## CAVIN1 – Caveolae associated protein 1 in Bos taurus

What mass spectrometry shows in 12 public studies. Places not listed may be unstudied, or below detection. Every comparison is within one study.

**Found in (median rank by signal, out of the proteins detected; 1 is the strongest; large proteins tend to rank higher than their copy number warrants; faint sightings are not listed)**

- myoblasts — #210 of 4800 (1 study)
- endometrial epithelial cells — #210 of 1700 (1 study)
- MDBK cells — #440 of 3100 (1 study)
- granulosa cells — #510 of 4100 (1 study)
- MDBK cells (Bos taurus with Caprine alphaherpesvirus 1) — #490 of 3100 (1 study)
- rumen epithelium — #510 of 3000 (1 study)
- kidney — #760 of 5200 (1 study)
- corpus luteum — #430 of 1700 (1 study)
- submandibular gland — #610 of 3100 (1 study)
- arcuate nucleus — #790 of 4300 (1 study)
- longissimus thoracis muscle — #330 of 600 (1 study)

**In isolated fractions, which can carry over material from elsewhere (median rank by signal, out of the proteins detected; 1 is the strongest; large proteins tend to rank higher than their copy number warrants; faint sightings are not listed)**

- endometrium, decellularized extracellular matrix — #81 of 1900 (1 study)
- oviduct, decellularized extracellular matrix — #100 of 2500 (1 study)
- heart, mitochondria — #170 of 3500 (1 study)
- ovarian medulla, decellularized extracellular matrix — #140 of 2200 (1 study)
- ovarian cortex, decellularized extracellular matrix — #230 of 1900 (1 study)

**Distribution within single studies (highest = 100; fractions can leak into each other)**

- oviduct decellularized extracellular matrix 100, endometrium decellularized extracellular matrix 96, ovarian medulla decellularized extracellular matrix 66, ovarian cortex decellularized extracellular matrix 32

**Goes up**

- conventional differentiation medium vs undifferentiated myoblasts in myoblast medium [primary bovine myoblast lines derived from skeletal muscle and expanded in culture]: 2.7× (n=2)

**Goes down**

- pregnancy month >7 vs month 1-2 [corpus luteum of German Fleckvieh dairy cows]: 1.6× (n=8)

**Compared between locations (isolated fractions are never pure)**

- ovarian cortex vs ovarian medulla [Bos taurus decellularized extracellular matrix]: 2× lower (n=10)